Interleukin-15 receptor subunit alpha (Il15ra), Mus musculus [Q60819]

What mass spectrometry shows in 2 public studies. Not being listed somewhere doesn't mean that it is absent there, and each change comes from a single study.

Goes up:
  CD3/CD28 activation for 48 h vs non-stimulated, empty vector [primary CD4+ T cells from mice transduced with an empty vector]: quantified only in Control 48 h (n=4)
  LPS (100 ng/ml, 24 h) vs untrained [macrophages differentiated in culture from mouse Hoxb8 progenitors with M-CSF]: quantified only in LPS (n=4)
  poly(I:C) (10 µg/ml, 24 h) vs untrained [macrophages differentiated in culture from mouse Hoxb8 progenitors with M-CSF]: quantified only in poly(I:C) (n=4)